== Chaetomium thermophilum CTHT_0025600 (Ubiquitin ligase activity-like protein) ==

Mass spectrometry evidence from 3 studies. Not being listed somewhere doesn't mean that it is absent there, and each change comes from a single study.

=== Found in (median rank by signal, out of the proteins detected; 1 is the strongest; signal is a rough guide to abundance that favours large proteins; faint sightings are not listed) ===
  cultured cells	rank 1900 of 5000 (1 study)
  mycelium	rank 1700 of 3700 (1 study)

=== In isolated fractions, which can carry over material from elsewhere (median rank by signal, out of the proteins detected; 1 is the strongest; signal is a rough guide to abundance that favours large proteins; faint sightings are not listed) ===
  cultured cells, high-molecular-weight SEC fractions	rank 700 of 3000 (1 study)